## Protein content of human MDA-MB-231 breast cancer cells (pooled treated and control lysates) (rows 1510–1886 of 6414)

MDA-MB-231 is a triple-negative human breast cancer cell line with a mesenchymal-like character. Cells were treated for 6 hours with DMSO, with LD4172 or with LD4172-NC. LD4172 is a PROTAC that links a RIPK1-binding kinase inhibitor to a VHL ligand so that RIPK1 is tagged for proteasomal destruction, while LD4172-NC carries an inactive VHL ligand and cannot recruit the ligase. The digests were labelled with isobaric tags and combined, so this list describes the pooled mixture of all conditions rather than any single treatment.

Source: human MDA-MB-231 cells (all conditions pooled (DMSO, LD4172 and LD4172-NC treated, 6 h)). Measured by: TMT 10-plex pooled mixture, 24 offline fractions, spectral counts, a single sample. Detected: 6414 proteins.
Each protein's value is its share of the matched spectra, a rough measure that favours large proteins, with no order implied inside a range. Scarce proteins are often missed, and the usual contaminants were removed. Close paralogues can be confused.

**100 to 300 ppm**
AACS
AASS
ABCA1
ABCE1
ACTL6A
ACTR1A
ADAM9
ADD1
ADH5
ADSL
AFG3L2
AIMP2
AKAP11
AKAP17A
ALAD
ALDH16A1
AMOTL2
ANAPC1
ANK1
ANKS1A
API5
APP
APPL1
APPL2
ARAP1
ARFGAP3
ARHGAP1
ARHGAP17
ARHGEF7
ARPC2
ARPC4
ASAP2
ASMTL
ATG16L1
ATG2B
ATP1B1
ATR
ATXN2
AXL
BCAM
BCAR1
BLTP3A
BRPF3
BYSL
BZW2
C4A/C4B
C6orf132
CAMSAP1
CAVIN2
CBR3
CCDC186
CCDC47
CCN2
CDC73
CDK12
CEP97
CERT1
CHAF1A
CHAMP1
CHERP
CIP2A
CNBP
CNPY2
COL7A1
COPS4
COTL1
COX4I1
CPSF2
CPSF3
CPSF6
CRIM1
CRNKL1
CRYBG1
CTDP1
CTR9
CYP1B1
DBT
DCAF1
DDAH2
DDOST
DEK
DHX38
DIABLO
DIS3L2
DKC1
DLG1
DLG5
DNAJA2
DNAJC9
DPP9
DPYSL5
DTNB
DYNC1LI1
ECE1
EFL1
EIF2A
EIF2B1
EIF3J
EIF6
ELMO2
EML3
EPB41L1
EPHB2
ERAP1
ERCC2
ERH
ERO1A
ESF1
EVI5
EXOC5
FAT4
FCHSD1
FKBP8
FKBP9
FLOT1
FNBP1
FOXK1
FXR1
GALE
GBP1
GFPT2
GIT1
GIT2
GLYR1
GNB2
GNL3
GPATCH8
GRPEL1
H1-10
HEATR5B
HEG1
HIP1
HLTF
HNRNPA0
HP1BP3
HSDL2
HSPA14
IGBP1
IKBKG
INTS1
INTS13
IRF2BP2
IRS1
ITSN2
JMJD1C
JPT1
JUP
KCTD3
KDM2A
KIF3B
KIFBP
KNL1
KNTC1
KRI1
LAMP1
LAS1L
LEMD2
LLGL1
LONP1
LRPAP1
LRRC40
LRRC47
LRRFIP2
LSG1
LSR
MACO1
MADD
MAGOH/MAGOHB
MAP7D3
MAPK14
MARCKSL1
MARS2
MBNL1
MBP
MCM3AP
MIB1
MICALL1
MIF
MINK1
MLH1
MMUT
MOCOS
MOGS
MORC3
MRC2
MRPS2
MRPS22
MRPS26
MRPS5
MRTO4
MTMR1
MYO1E
NAA30
NAV2
NCAPG2
NCOA5
NEK9
NELFE
NEURL4
NFX1
NIT2
NPLOC4
NPTN
NR3C1
NSD2
NSDHL
NSUN5
NUDCD1
NUP160
NXF1
OGA
OSBPL1A
PAF1
PAK2
PAK4
PBDC1
PCYT2
PELO
PFKL
PHAX
PI4K2A
PKN1
PLOD1
PMPCA
PNPT1
POLG
POLR1B
POP1
PPAN
PPAT
PPID
PPIL1
PPIL4
PPP1R9B
PPP2R1B
PPP2R5D
PRKAR2A
PRMT1
PRP4K
PRPF40A
PRPS1
PSMA2
PSMB5
PSMB8
PSMD9
PSME4
PSPC1
PTK2
PTPN14
PTPRE
PTPRK
PUS1
QNG1
QSOX1
RABEP2
RAD18
RALGAPA1
RAN
RASA1
RB1
RBBP5
RBBP6
RBM5
RBM7
RDX
RECQL
RFC1
RFC4
RHOG
RIC8A
RIN1
RNF169
RPAP3
RPL26/RPL26L1
RPL32
RPS13
RPS23
RPS6KA3
RPS6KA4
RRP1B
RTCA
RTF1
RUVBL1
SACM1L
SAV1
SCAMP3
SEC61A1
SF3A3
SGPL1
SH3GL1
SHROOM3
SLAIN2
SLU7
SMARCC1
SMC6
SMS
SMURF2
SNRPD2
SNRPF
SNX2
SP100
SPANXB1
SPR
SQSTM1
SRBD1
SRM
SRSF4
SSRP1
ST13
STARD13
STRN
STT3A
STUB1
SUCLA2
SUGP2
SUN2
SURF6
SYNJ1
SYNJ2
TAF4
TANC1
TANC2
TAX1BP1
TCAF1
TCF20
TERF2IP
TFIP11
TGFBI
TIMM44
TLE3
TM9SF3
TM9SF4
TNFAIP2
TOMM70
TOR1AIP2
TP53BP2
TRIM25
TRIP6
TSC1
TTK
TTLL12
TUBB4B
U2AF1
UAP1L1
UBE2M
UBE2T
UBE3C
UBE4A
UBLCP1
UBR7
UBXN4
UGDH
UQCRC1
URB2
USP16
USP34
USP8
UTP15
UTP6
VAV2
VPS33B
VPS4B
VPS50
VPS51
VPS52
WASHC2A
WDR11
WDR48
WWC1
XPNPEP3
YAP1
YES1
ZCCHC8
ZFC3H1
ZMYM4
ZMYND8
ZW10